# Ajap1 – Adherens junction-associated protein 1 in Mus musculus

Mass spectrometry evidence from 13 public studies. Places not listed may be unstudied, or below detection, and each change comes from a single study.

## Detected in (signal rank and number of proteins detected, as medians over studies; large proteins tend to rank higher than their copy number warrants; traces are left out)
* cerebrospinal fluid [rank 1400 of 2100 (2 studies, 1300 to 1500)]
* cerebral cortex [rank 3600 of 6800 (4 studies, 2900 to 4600)]
* hippocampus [rank 3800 of 6600 (1 study)]
* brain [rank 4300 of 6900 (3 studies, 3600 to 5600)]
* prefrontal cortex [rank 4400 of 6400 (1 study)]

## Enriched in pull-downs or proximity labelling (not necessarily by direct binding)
* astrocyte TurboID pull-down vs tdTomato control pull-down, both PBS-injected [streptavidin pull-downs of biotinylated proteins from cortex of adult mice with astrocyte-specific AAV expression]: quantified only in TurboID PBS (n=3)
* astrocyte TurboID pull-down vs tdTomato control pull-down, both LPS-injected [streptavidin pull-downs of biotinylated proteins from cortex of adult mice with astrocyte-specific AAV expression]: quantified only in TurboID LPS (n=3)
* light irradiation (100 mA) vs no light [biotin-labeled proteins enriched from mouse cerebellum after in vivo photo-proximity labeling with GRID2 nanobody Nb381-DBF and labeling reagent 3 (Hyd-PEG4-dBt)]: quantified only in light 100 mA (n=2)
* PSD95 turboID vs no turboID [streptavidin pull-downs of biotinylated proteins from mouse cortical neurons]: quantified only in PSD95 turboID (n=2)
* PSD95 intrabody-TurboID vs control TurboID, wild-type mice, 1 month [biotinylated proteins captured from hippocampal CA1 pyramidal neurons of mice]: 3.4× (n=4)
* PSD95 intrabody-TurboID vs control TurboID, AppNL-G-F mice, 1 month [biotinylated proteins captured from hippocampal CA1 pyramidal neurons of mice]: 3.2× (n=4)
* PSD95 intrabody-TurboID vs control TurboID, wild-type mice, 6 months [biotinylated proteins captured from hippocampal CA1 pyramidal neurons of mice]: 4.9× (n=4)
* PSD95 intrabody-TurboID vs control TurboID, AppNL-G-F mice, 6 months [biotinylated proteins captured from hippocampal CA1 pyramidal neurons of mice]: 3.7× (n=4); this study has 3 more such comparisons
* PSD-targeted TurboID vs no TurboID [streptavidin pull-downs from somatosensory cortex of Tlx3-Cre mice (layer 5 IT neurons)]: quantified only in Tlx3 PSD (n=2)
* PSD-targeted TurboID vs cytoplasmic TurboID [streptavidin pull-downs from somatosensory cortex of Tlx3-Cre mice (layer 5 IT neurons)]: quantified only in Tlx3 PSD (n=3)
* PSD-targeted TurboID vs no TurboID [streptavidin pull-downs from somatosensory cortex of Sim1-Cre mice (layer 5 PT neurons)]: quantified only in Sim1 PSD (n=2)
* PSD-targeted TurboID vs cytoplasmic TurboID [streptavidin pull-downs from somatosensory cortex of Sim1-Cre mice (layer 5 PT neurons)]: quantified only in Sim1 PSD (n=3)